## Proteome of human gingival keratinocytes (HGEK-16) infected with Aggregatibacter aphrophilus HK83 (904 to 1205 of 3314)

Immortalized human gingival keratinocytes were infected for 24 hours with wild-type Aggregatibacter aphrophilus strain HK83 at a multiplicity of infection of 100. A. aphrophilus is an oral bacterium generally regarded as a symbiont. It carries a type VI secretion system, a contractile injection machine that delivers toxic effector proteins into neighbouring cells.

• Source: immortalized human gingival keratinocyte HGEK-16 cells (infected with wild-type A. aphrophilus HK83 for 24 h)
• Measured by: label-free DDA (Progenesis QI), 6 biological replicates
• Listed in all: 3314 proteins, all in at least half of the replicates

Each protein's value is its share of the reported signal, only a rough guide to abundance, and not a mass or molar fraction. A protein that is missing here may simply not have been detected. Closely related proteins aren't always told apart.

rank	gene	protein name	organism	amount (ppm)
904	TFAM	Transcription factor A, mitochondrial	Homo sapiens	130
905	EIF4EBP1	Eukaryotic translation initiation factor 4E-binding protein 1	Homo sapiens	130
906	NDUFA4	Cytochrome c oxidase subunit NDUFA4	Homo sapiens	130
907	PPT1	Palmitoyl-protein thioesterase 1	Homo sapiens	130
908	NUP93	Nuclear pore complex protein Nup93	Homo sapiens	130
909	CRK	Adapter molecule crk	Homo sapiens	130
910	OR1M1	Olfactory receptor 1M1	Homo sapiens	130
911	ALDH18A1	Delta-1-pyrroline-5-carboxylate synthase	Homo sapiens	130
912	ATP5ME	ATP synthase F(0) complex subunit e, mitochondrial	Homo sapiens	130
913	IMPDH2	Inosine-5'-monophosphate dehydrogenase 2	Homo sapiens	130
914	CDK1	Cyclin-dependent kinase 1	Homo sapiens	130
915	SEC13	Protein SEC13 homolog	Homo sapiens	130
916	ARPC1B	Actin-related protein 2/3 complex subunit 1B	Homo sapiens	130
917	LAMTOR5	Ragulator complex protein LAMTOR5	Homo sapiens	120
918	GMPS	GMP synthase [glutamine-hydrolyzing]	Homo sapiens	120
919	CCDC58	Coiled-coil domain-containing protein 58	Homo sapiens	120
920	NUCB2	Nucleobindin-2	Homo sapiens	120
921	TIMM9	Mitochondrial import inner membrane translocase subunit Tim9	Homo sapiens	120
922	LAMA3	Laminin subunit alpha-3	Homo sapiens	120
923	SRP14	Signal recognition particle 14 kDa protein	Homo sapiens	120
924	KIF5B	Kinesin-1 heavy chain	Homo sapiens	120
925	MCFD2	Multiple coagulation factor deficiency protein 2	Homo sapiens	120
926	AGPS	Alkyldihydroxyacetonephosphate synthase, peroxisomal	Homo sapiens	120
927	EIF4E	Eukaryotic translation initiation factor 4E	Homo sapiens	120
928	SRSF4	Serine/arginine-rich splicing factor 4	Homo sapiens	120
929	ANXA4	Annexin A4	Homo sapiens	120
930	CBX1	Chromobox protein homolog 1	Homo sapiens	120
931	HNRNPUL1	Heterogeneous nuclear ribonucleoprotein U-like protein 1	Homo sapiens	120
932	SAFB	Scaffold attachment factor B1	Homo sapiens	120
933	EIF4G2	Eukaryotic translation initiation factor 4 gamma 2	Homo sapiens	120
934	ACTBL2	Beta-actin-like protein 2	Homo sapiens	120
935	CLTA	Clathrin light chain A	Homo sapiens	120
936	EIF3A	Eukaryotic translation initiation factor 3 subunit A	Homo sapiens	120
937	DIAPH1	Protein diaphanous homolog 1	Homo sapiens	120
938	SARG	Specifically androgen-regulated gene protein	Homo sapiens	120
939	PDLIM2	PDZ and LIM domain protein 2	Homo sapiens	120
940	ARCN1	Coatomer subunit delta	Homo sapiens	120
941	DSG2	Desmoglein-2	Homo sapiens	120
942	IFIT3	Interferon-induced protein with tetratricopeptide repeats 3	Homo sapiens	120
943	MTDH	Protein LYRIC	Homo sapiens	120
944	STK24	Serine/threonine-protein kinase 24	Homo sapiens	120
945	IPO7	Importin-7	Homo sapiens	120
946	BUB3	Mitotic checkpoint protein BUB3	Homo sapiens	120
947	RDX	Radixin	Homo sapiens	120
948	NMT1	Glycylpeptide N-tetradecanoyltransferase 1	Homo sapiens	120
949	ARF4	ADP-ribosylation factor 4	Homo sapiens	120
950	SYPL1	Synaptophysin-like protein 1	Homo sapiens	120
951	RTN3	Reticulon-3	Homo sapiens	120
952	PSMA2	Proteasome subunit alpha type-2	Homo sapiens	120
953	CTSC	Dipeptidyl peptidase 1	Homo sapiens	120
954	PGLS	6-phosphogluconolactonase	Homo sapiens	120
955	MYO1C	Unconventional myosin-Ic	Homo sapiens	120
956	EHD4	EH domain-containing protein 4	Homo sapiens	120
957	CLINT1	Clathrin interactor 1	Homo sapiens	120
958	TMCO1	Calcium load-activated calcium channel	Homo sapiens	120
959	SRRM2	Serine/arginine repetitive matrix protein 2	Homo sapiens	110
960	RBM39	RNA-binding protein 39	Homo sapiens	110
961	SERPINB1	Leukocyte elastase inhibitor	Homo sapiens	110
962	SNRPA	U1 small nuclear ribonucleoprotein A	Homo sapiens	110
963	SFXN1	Sideroflexin-1	Homo sapiens	110
964	DHRS7	Dehydrogenase/reductase SDR family member 7	Homo sapiens	110
965	PABPN1	Polyadenylate-binding protein 2	Homo sapiens	110
966	ZYX	Zyxin	Homo sapiens	110
967	GNAI3	Guanine nucleotide-binding protein G(i) subunit alpha-3	Homo sapiens	110
968	TMX1	Thioredoxin-related transmembrane protein 1	Homo sapiens	110
969	MCM2	DNA replication licensing factor MCM2	Homo sapiens	110
970	SNRPD3	Small nuclear ribonucleoprotein Sm D3	Homo sapiens	110
971	NPM3	Nucleoplasmin-3	Homo sapiens	110
972	VTA1	Vacuolar protein sorting-associated protein VTA1 homolog	Homo sapiens	110
973	EIF4B	Eukaryotic translation initiation factor 4B	Homo sapiens	110
974	ACTL6A	Actin-like protein 6A	Homo sapiens	110
975	H1-10	Histone H1.10	Homo sapiens	110
976	CSNK2B	Casein kinase II subunit beta	Homo sapiens	110
977	SPCS1	Signal peptidase complex subunit 1	Homo sapiens	110
978	TMEM165	Putative divalent cation/proton antiporter TMEM165	Homo sapiens	110
979	PPP1R18	Phostensin	Homo sapiens	110
980	HMGN1	Non-histone chromosomal protein HMG-14	Homo sapiens	110
981	PYCARD	Apoptosis-associated speck-like protein containing a CARD	Homo sapiens	110
982	CYB5R1	NADH-cytochrome b5 reductase 1	Homo sapiens	110
983	PDHB	Pyruvate dehydrogenase E1 component subunit beta, mitochondrial	Homo sapiens	110
984	ITGAV	Integrin alpha-V	Homo sapiens	110
985	PSMD6	26S proteasome non-ATPase regulatory subunit 6	Homo sapiens	110
986	RPL22	Large ribosomal subunit protein eL22	Homo sapiens	110
987	ATP6V1F	V-type proton ATPase subunit F	Homo sapiens	110
988	TMEM205	Transmembrane protein 205	Homo sapiens	110
989	NOP56	Nucleolar protein 56	Homo sapiens	110
990	SNAP23	Synaptosomal-associated protein 23	Homo sapiens	110
991	ALDH3A2	Aldehyde dehydrogenase family 3 member A2	Homo sapiens	110
992	OLA1	Obg-like ATPase 1	Homo sapiens	110
993	RCC2	Protein RCC2	Homo sapiens	110
994	GART	Trifunctional purine biosynthetic protein adenosine-3	Homo sapiens	110
995	GALNT2	Polypeptide N-acetylgalactosaminyltransferase 2	Homo sapiens	110
996	MAP2K1	Dual specificity mitogen-activated protein kinase kinase 1	Homo sapiens	110
997	GORASP2	Golgi reassembly-stacking protein 2	Homo sapiens	110
998	THRAP3	Thyroid hormone receptor-associated protein 3	Homo sapiens	110
999	PEA15	Astrocytic phosphoprotein PEA-15	Homo sapiens	110
1000	PSMD9	26S proteasome non-ATPase regulatory subunit 9	Homo sapiens	110
1001	ARPP19	cAMP-regulated phosphoprotein 19	Homo sapiens	110
1002	PHPT1	14 kDa phosphohistidine phosphatase	Homo sapiens	110
1003	EFTUD2	116 kDa U5 small nuclear ribonucleoprotein component	Homo sapiens	110
1004	ELOB	Elongin-B	Homo sapiens	110
1005	ECHS1	Enoyl-CoA hydratase, mitochondrial	Homo sapiens	110
1006	TOMM34	Mitochondrial import receptor subunit TOM34	Homo sapiens	110
1007	KPNA6	Importin subunit alpha-7	Homo sapiens	110
1008	ATP5MD	Up-regulated during skeletal muscle growth protein 5	Homo sapiens	110
1009	MCM4	DNA replication licensing factor MCM4	Homo sapiens	110
1010	ADK	Adenosine kinase	Homo sapiens	110
1011	EIF2A	Eukaryotic translation initiation factor 2A	Homo sapiens	110
1012	ITGA3	Integrin alpha-3	Homo sapiens	110
1013	FAM49B	Protein FAM49B	Homo sapiens	110
1014	PSMB7	Proteasome subunit beta type-7	Homo sapiens	110
1015	FAM129B	Niban-like protein 1	Homo sapiens	110
1016	SLIRP	SRA stem-loop-interacting RNA-binding protein, mitochondrial	Homo sapiens	110
1017	BCAS2	Pre-mRNA-splicing factor SPF27	Homo sapiens	110
1018	BANF1	Barrier-to-autointegration factor	Homo sapiens	100
1019	GANAB	Neutral alpha-glucosidase AB	Homo sapiens	100
1020	SUMO1	Small ubiquitin-related modifier 1	Homo sapiens	100
1021	CORO1B	Coronin-1B	Homo sapiens	100
1022	MCM7	DNA replication licensing factor MCM7	Homo sapiens	100
1023	PON2	Serum paraoxonase/arylesterase 2	Homo sapiens	100
1024	SRP72	Signal recognition particle subunit SRP72	Homo sapiens	100
1025	ST13	Hsc70-interacting protein	Homo sapiens	100
1026	DDX46	Probable ATP-dependent RNA helicase DDX46	Homo sapiens	100
1027	ME2	NAD-dependent malic enzyme, mitochondrial	Homo sapiens	100
1028	MGST3	Glutathione S-transferase 3, mitochondrial	Homo sapiens	100
1029	GMFB	Glia maturation factor beta	Homo sapiens	100
1030	NDUFB11	NADH dehydrogenase [ubiquinone] 1 beta subcomplex subunit 11, mitochondrial	Homo sapiens	100
1031	TPR/PCM1	Nucleoprotein TPR	Homo sapiens	100
1032	ARL3	ADP-ribosylation factor-like protein 3	Homo sapiens	100
1033	CAB39	Calcium-binding protein 39	Homo sapiens	100
1034	RALY	RNA-binding protein Raly	Homo sapiens	100
1035	SLC16A3	Monocarboxylate transporter 4	Homo sapiens	100
1036	ALDH9A1	4-trimethylaminobutyraldehyde dehydrogenase	Homo sapiens	100
1037	RAB6A	Ras-related protein Rab-6A	Homo sapiens	100
1038	CRYBG1	Beta/gamma crystallin domain-containing protein 1	Homo sapiens	100
1039	ASNA1		Homo sapiens	100
1040	SMNDC1	Survival of motor neuron-related-splicing factor 30	Homo sapiens	100
1041	BDH2	3-hydroxybutyrate dehydrogenase type 2	Homo sapiens	100
1042	COPB2	Coatomer subunit beta'	Homo sapiens	100
1043	MTAP	S-methyl-5'-thioadenosine phosphorylase	Homo sapiens	100
1044	F11R	Junctional adhesion molecule A	Homo sapiens	100
1045	HEBP1	Heme-binding protein 1	Homo sapiens	100
1046	RGS10	Regulator of G-protein signaling 10	Homo sapiens	99
1047	DNAJC8	DnaJ homolog subfamily C member 8	Homo sapiens	99
1048	TOR1AIP1	Torsin-1A-interacting protein 1	Homo sapiens	99
1049	ABCE1	ATP-binding cassette sub-family E member 1	Homo sapiens	99
1050	FAM98B	Protein FAM98B	Homo sapiens	99
1051	TPD52	Tumor protein D52	Homo sapiens	99
1052	DCTPP1	dCTP pyrophosphatase 1	Homo sapiens	98
1053	NUDT1	Oxidized purine nucleoside triphosphate hydrolase	Homo sapiens	98
1054	MCM6	DNA replication licensing factor MCM6	Homo sapiens	98
1055	VASP	Vasodilator-stimulated phosphoprotein	Homo sapiens	98
1056	CLNS1A	Methylosome subunit pICln	Homo sapiens	98
1057	UPF1	Regulator of nonsense transcripts 1	Homo sapiens	98
1058	XRN2	5'-3' exoribonuclease 2	Homo sapiens	98
1059	TOMM40	Mitochondrial import receptor subunit TOM40 homolog	Homo sapiens	98
1060	RPE	Ribulose-phosphate 3-epimerase	Homo sapiens	98
1061	LGALS3BP	Galectin-3-binding protein	Homo sapiens	97
1062	SRRT	Serrate RNA effector molecule homolog	Homo sapiens	97
1063	PRPF8	Pre-mRNA-processing-splicing factor 8	Homo sapiens	97
1064	NDUFA2	NADH dehydrogenase [ubiquinone] 1 alpha subcomplex subunit 2	Homo sapiens	97
1065	RBM14	RNA-binding protein 14	Homo sapiens	97
1066	IDH2	Isocitrate dehydrogenase [NADP], mitochondrial	Homo sapiens	97
1067	RDH11	Retinol dehydrogenase 11	Homo sapiens	97
1068	DECR1	2,4-dienoyl-CoA reductase [(3E)-enoyl-CoA-producing], mitochondrial	Homo sapiens	97
1069	TRIM25	E3 ubiquitin/ISG15 ligase TRIM25	Homo sapiens	96
1070	GRHPR	Glyoxylate reductase/hydroxypyruvate reductase	Homo sapiens	96
1071	NOMO1/NOMO2/NOMO3	BOS complex subunit NOMO1	Homo sapiens	96
1072	LARP1	La-related protein 1	Homo sapiens	96
1073	PSMD10	26S proteasome non-ATPase regulatory subunit 10	Homo sapiens	96
1074	RHOG	Rho-related GTP-binding protein RhoG	Homo sapiens	95
1075	EIF3K	Eukaryotic translation initiation factor 3 subunit K	Homo sapiens	95
1076	NOLC1	Nucleolar and coiled-body phosphoprotein 1	Homo sapiens	95
1077	CD82	CD82 antigen	Homo sapiens	95
1078	PFN2	Profilin	Homo sapiens	95
1079	TGFBI	Transforming growth factor-beta-induced protein ig-h3	Homo sapiens	94
1080	VAMP8	Vesicle-associated membrane protein 8	Homo sapiens	94
1081	PALLD	Palladin	Homo sapiens	94
1082	KLC3	Kinesin light chain 3	Homo sapiens	94
1083	POLE3	DNA polymerase epsilon subunit 3	Homo sapiens	94
1084	SAR1A	Small COPII coat GTPase SAR1A	Homo sapiens	94
1085	ARPC2	Actin-related protein 2/3 complex subunit 2	Homo sapiens	94
1086	CCAR2	Cell cycle and apoptosis regulator protein 2	Homo sapiens	94
1087	RPL37A	Large ribosomal subunit protein eL43	Homo sapiens	94
1088	COPE	Coatomer subunit epsilon	Homo sapiens	93
1089	AIFM1	Apoptosis-inducing factor 1, mitochondrial	Homo sapiens	93
1090	COPG1	Coatomer subunit gamma-1	Homo sapiens	93
1091	ADSS2	Adenylosuccinate synthetase isozyme 2	Homo sapiens	93
1092	SUCLA2	Succinate--CoA ligase [ADP-forming] subunit beta, mitochondrial	Homo sapiens	93
1093	PTGR1	Prostaglandin reductase 1	Homo sapiens	93
1094	AGFG1	Arf-GAP domain and FG repeat-containing protein 1	Homo sapiens	93
1095	CHCHD3	MICOS complex subunit MIC19	Homo sapiens	93
1096	FAF2	FAS-associated factor 2	Homo sapiens	93
1097	CAMK2D	Calcium/calmodulin-dependent protein kinase type II subunit delta	Homo sapiens	92
1098	ENSA	Alpha-endosulfine	Homo sapiens	92
1099	ICAM1	Intercellular adhesion molecule 1	Homo sapiens	92
1100	VPS28	Vacuolar protein sorting-associated protein 28 homolog	Homo sapiens	92
1101	METAP2	Methionine aminopeptidase 2	Homo sapiens	92
1102	SNRNP70	U1 small nuclear ribonucleoprotein 70 kDa	Homo sapiens	91
1103	PSMD13	26S proteasome non-ATPase regulatory subunit 13	Homo sapiens	91
1104	RAP1B	Ras-related protein Rap-1b	Homo sapiens	91
1105	PPIC	Peptidyl-prolyl cis-trans isomerase C	Homo sapiens	91
1106	HEBP2	Heme-binding protein 2	Homo sapiens	91
1107	ENOPH1	Enolase-phosphatase E1	Homo sapiens	90
1108	NPLOC4	Nuclear protein localization protein 4 homolog	Homo sapiens	90
1109	CIAPIN1	Anamorsin	Homo sapiens	90
1110	KTN1	Kinectin	Homo sapiens	90
1111	KPNA2	Importin subunit alpha-1	Homo sapiens	90
1112	CTBP2	C-terminal-binding protein 2	Homo sapiens	90
1113	CD47	Leukocyte surface antigen CD47	Homo sapiens	90
1114	PLOD3	Multifunctional procollagen lysine hydroxylase and glycosyltransferase LH3	Homo sapiens	89
1115	MAT2B	Methionine adenosyltransferase 2 subunit beta	Homo sapiens	89
1116	ERO1A	ERO1-like protein alpha	Homo sapiens	89
1117	COASY	Bifunctional coenzyme A synthase	Homo sapiens	89
1118	ERLIN1	Erlin-1	Homo sapiens	89
1119	NDUFS6	NADH dehydrogenase [ubiquinone] iron-sulfur protein 6, mitochondrial	Homo sapiens	89
1120	ADJ80_07040	Uncharacterized protein	Aggregatibacter aphrophilus	89
1121	PSPC1	Paraspeckle component 1	Homo sapiens	89
1122	GSS	Glutathione synthetase	Homo sapiens	88
1123	SNX3	Sorting nexin-3	Homo sapiens	88
1124	HSPA4L	Heat shock 70 kDa protein 4L	Homo sapiens	88
1125	NDUFB9	NADH dehydrogenase [ubiquinone] 1 beta subcomplex subunit 9	Homo sapiens	88
1126	VPS29	Vacuolar protein sorting-associated protein 29	Homo sapiens	87
1127	OSTF1	Osteoclast-stimulating factor 1	Homo sapiens	87
1128	NDUFB4	NADH dehydrogenase [ubiquinone] 1 beta subcomplex subunit 4	Homo sapiens	87
1129	DENR	Density-regulated protein	Homo sapiens	87
1130	CRIP2	Cysteine-rich protein 2	Homo sapiens	87
1131	PDLIM4	PDZ and LIM domain protein 4	Homo sapiens	87
1132	NDUFAB1	Acyl carrier protein, mitochondrial	Homo sapiens	87
1133	GCN1	Stalled ribosome sensor GCN1	Homo sapiens	87
1134	ARHGDIB	Rho GDP-dissociation inhibitor 2	Homo sapiens	87
1135	DYNC1LI2	Cytoplasmic dynein 1 light intermediate chain 2	Homo sapiens	86
1136	SF3B2	Splicing factor 3B subunit 2	Homo sapiens	86
1137	TNPO1	Transportin-1	Homo sapiens	86
1138	SF1	Splicing factor 1	Homo sapiens	86
1139	FXR1	RNA-binding protein FXR1	Homo sapiens	85
1140	rplJ	50S ribosomal protein L10	Aggregatibacter aphrophilus	85
1141	TIMM13	Mitochondrial import inner membrane translocase subunit Tim13	Homo sapiens	85
1142	HINT2	Adenosine 5'-monophosphoramidase HINT2	Homo sapiens	85
1143	SDC4	Syndecan-4	Homo sapiens	85
1144	SBDS	Ribosome maturation protein SBDS	Homo sapiens	84
1145	KRT3	Keratin, type II cytoskeletal 3	Homo sapiens	84
1146	EFNB1	Ephrin-B1	Homo sapiens	84
1147	AKR7A2	Aflatoxin B1 aldehyde reductase member 2	Homo sapiens	84
1148	SCAMP3	Secretory carrier-associated membrane protein 3	Homo sapiens	84
1149	SLC25A11	Mitochondrial 2-oxoglutarate/malate carrier protein	Homo sapiens	84
1150	DUSP3	Dual specificity protein phosphatase 3	Homo sapiens	84
1151	NAA15/NAA16	N-alpha-acetyltransferase 15, NatA auxiliary subunit	Homo sapiens	84
1152	AP2B1	AP-2 complex subunit beta	Homo sapiens	84
1153	STAU1	Double-stranded RNA-binding protein Staufen homolog 1	Homo sapiens	84
1154	ATOX1	Copper transport protein ATOX1	Homo sapiens	84
1155	ATXN2L	Ataxin-2-like protein	Homo sapiens	84
1156	SNX2	Sorting nexin-2	Homo sapiens	83
1157	TMED9	Transmembrane emp24 domain-containing protein 9	Homo sapiens	83
1158	RECQL	ATP-dependent DNA helicase Q1	Homo sapiens	83
1159	LSM1	U6 snRNA-associated Sm-like protein LSm1	Homo sapiens	83
1160	EEA1	Early endosome antigen 1	Homo sapiens	83
1161	CNIH4	Protein cornichon homolog 4	Homo sapiens	83
1162	CAPZA2	F-actin-capping protein subunit alpha-2	Homo sapiens	83
1163	PPIL1	Peptidyl-prolyl cis-trans isomerase-like 1	Homo sapiens	83
1164	GNAS	Guanine nucleotide-binding protein G(s) subunit alpha isoforms XLas	Homo sapiens	82
1165	CUTA	Protein CutA	Homo sapiens	82
1166	TCOF1	Treacle protein	Homo sapiens	82
1167	IGF2BP2	Insulin-like growth factor 2 mRNA-binding protein 2	Homo sapiens	82
1168	IRF3	Interferon regulatory factor 3	Homo sapiens	82
1169	UBE2M	NEDD8-conjugating enzyme Ubc12	Homo sapiens	82
1170	SWAP70	Switch-associated protein 70	Homo sapiens	82
1171	USO1	General vesicular transport factor p115	Homo sapiens	82
1172	PPP1R13L	RelA-associated inhibitor	Homo sapiens	81
1173	NUFIP2	FMR1-interacting protein NUFIP2	Homo sapiens	81
1174	PREP	Prolyl endopeptidase	Homo sapiens	81
1175	DDB1	DNA damage-binding protein 1	Homo sapiens	81
1176	QARS1	Glutamine--tRNA ligase	Homo sapiens	81
1177	SPCS3	Signal peptidase complex subunit 3	Homo sapiens	81
1178	PPP1CA	Serine/threonine-protein phosphatase PP1-alpha catalytic subunit	Homo sapiens	81
1179	SLK	STE20-like serine/threonine-protein kinase	Homo sapiens	81
1180	CIRBP	Cold-inducible RNA-binding protein	Homo sapiens	81
1181	SRM	Spermidine synthase	Homo sapiens	81
1182	BID	BH3-interacting domain death agonist	Homo sapiens	81
1183	FKBP10	Peptidyl-prolyl cis-trans isomerase FKBP10	Homo sapiens	81
1184	SUCLG1	Succinate--CoA ligase [ADP/GDP-forming] subunit alpha, mitochondrial	Homo sapiens	80
1185	PNPO	Pyridoxine-5'-phosphate oxidase	Homo sapiens	80
1186	ADA	Adenosine deaminase	Homo sapiens	80
1187	HNRNPH2	Heterogeneous nuclear ribonucleoprotein H2	Homo sapiens	80
1188	TIMM44	Mitochondrial import inner membrane translocase subunit TIM44	Homo sapiens	80
1189	ASS1	Argininosuccinate synthase	Homo sapiens	80
1190	RANGAP1	Ran GTPase-activating protein 1	Homo sapiens	80
1191	TUBB3	Tubulin beta-3 chain	Homo sapiens	80
1192	REXO2	Oligoribonuclease, mitochondrial	Homo sapiens	79
1193	RPL36AL	Ribosomal protein eL42-like	Homo sapiens	79
1194	EIF3H	Eukaryotic translation initiation factor 3 subunit H	Homo sapiens	79
1195	ZMPSTE24	CAAX prenyl protease 1 homolog	Homo sapiens	79
1196	UBA6	Ubiquitin-like modifier-activating enzyme 6	Homo sapiens	79
1197	PITPNA	Phosphatidylinositol transfer protein alpha isoform	Homo sapiens	79
1198	RPL32	Large ribosomal subunit protein eL32	Homo sapiens	79
1199	PGM1	Phosphoglucomutase-1	Homo sapiens	79
1200	DDX27	Probable ATP-dependent RNA helicase DDX27	Homo sapiens	78
1201	MAP1LC3B/MAP1LC3B2	Microtubule-associated protein 1 light chain 3 beta	Homo sapiens	78
1202	MYH10	Myosin-10	Homo sapiens	78
1203	ARFIP1	Arfaptin-1	Homo sapiens	78
1204	SMC4	Structural maintenance of chromosomes protein 4	Homo sapiens	77
1205	CD99	CD99 antigen	Homo sapiens	77